# Mannose-1-phosphate guanylyltransferase catalytic subunit beta (tag-335) in Caenorhabditis elegans

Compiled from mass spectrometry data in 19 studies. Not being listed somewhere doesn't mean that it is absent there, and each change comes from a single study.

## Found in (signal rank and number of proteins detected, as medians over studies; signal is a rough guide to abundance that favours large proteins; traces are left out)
whole animal: no. 1600 of 5000 (3 studies, 1100 to 2200)
L4 larva: no. 1800 of 6000 (1 study)
embryo: no. 1100 of 1900 (1 study)
dauer larva: no. 1400 of 3100 (1 study)
intestine: no. 1300 of 2100 (1 study)
young adult: no. 2000 of 5200 (2 studies, 1700 to 2400)
whole organism: no. 2000 of 4800 (4 studies, 1400 to 2500)
larva: no. 1700 of 3300 (1 study)
whole body: no. 2200 of 5200 (6 studies, 1700 to 3300)

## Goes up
insoluble fraction of lysate from non-synchronized hsp-17 deletion Caenorhabditis elegans heated at 37 °C | added Sip1 vs no added chaperone | 3.5x (n=4)

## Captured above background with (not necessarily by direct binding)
streptavidin pull-downs from Caenorhabditis elegans worms | UFD-3 TurboID pull-down vs no TurboID control | quantified only in UFD-3 TurboID (n=3)
antiserum co-immunoprecipitations from lysate of mixed-stage Caenorhabditis elegans worms | Sip1 pull-down vs pre-immune serum control, at 20 °C | 2.3x (n=3)
antiserum co-immunoprecipitations from lysate of mixed-stage Caenorhabditis elegans worms | Hsp16.2 pull-down vs pre-immune serum control, at 20 °C | 4.4x (n=3)
antiserum co-immunoprecipitations from lysate of mixed-stage Caenorhabditis elegans worms | Sip1 pull-down vs pre-immune serum control, at 37 °C | 4x (n=3)
antiserum co-immunoprecipitations from lysate of mixed-stage Caenorhabditis elegans worms | Hsp16.2 pull-down vs pre-immune serum control, at 37 °C | 4.3x (n=3)

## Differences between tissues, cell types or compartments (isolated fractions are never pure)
Caenorhabditis elegans | gonad vs intestine, tissue pooled from five worms | 3.1x lower (n=4)